Ephrin type-A receptor 3 (Epha3), Mus musculus

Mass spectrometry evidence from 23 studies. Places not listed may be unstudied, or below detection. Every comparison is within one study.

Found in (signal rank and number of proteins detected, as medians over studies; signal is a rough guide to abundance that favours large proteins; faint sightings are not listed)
tendon: no. 980 of 2300 (1 study)
B16-F10 cells: no. 2300 of 7400 (1 study)
tail tendon: no. 1400 of 2300 (1 study)
embryonic cerebral cortex: no. 2400 of 6200 (2 studies, 1900 to 2900)
embryo head: no. 2800 of 7400 (1 study)
frontal cortex: no. 2200 of 4200 (1 study)
cortical neurons: no. 3800 of 8600 (1 study)
striatum: no. 3700 of 7800 (1 study)
fibroblasts: no. 3700 of 7900 (1 study)
brain: no. 4000 of 8300 (1 study)
liver: no. 3900 of 6900 (2 studies, 2300 to 5500)
CD8+ T cells: no. 4800 of 7700 (1 study)
glomeruli: no. 6000 of 9700 (1 study)
embryonic fibroblasts: no. 6300 of 9000 (1 study)

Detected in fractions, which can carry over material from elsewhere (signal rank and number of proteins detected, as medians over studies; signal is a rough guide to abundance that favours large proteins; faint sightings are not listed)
B16-F1R2 cells, extracellular vesicles: no. 56 of 1500 (1 study)
B16-F10 cells, extracellular vesicles: no. 110 of 1400 (2 studies, 100 to 110)
B16-F1 cells, extracellular vesicles: no. 130 of 1500 (1 study)

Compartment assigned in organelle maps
plasma membrane: cortical neurons

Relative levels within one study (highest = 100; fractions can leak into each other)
fractions of neural stem cells: nucleus 100, whole 63, cytosol 33

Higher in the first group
IgE and IL-4 vs untreated — cultured primary mouse mast cells — 3.2-fold (n=4)

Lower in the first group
Compound 27 Elovl1 inhibitor (7 days) vs vehicle — membrane fraction of bone marrow cells from INR leukemic mice co-cultured with bone marrow endothelial cells — 1.7-fold (n=3)
cyclopiazonic acid (36 h) vs untreated — cranial motor neurons induced from mouse embryonic stem cells — 1.5-fold (n=2)
IgE and IL-33 vs untreated — cultured primary mouse mast cells — 1.6-fold (n=4)

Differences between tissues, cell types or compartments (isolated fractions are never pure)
nucleus vs cytosol — mouse neural stem cells — 2.7-fold higher (n=4)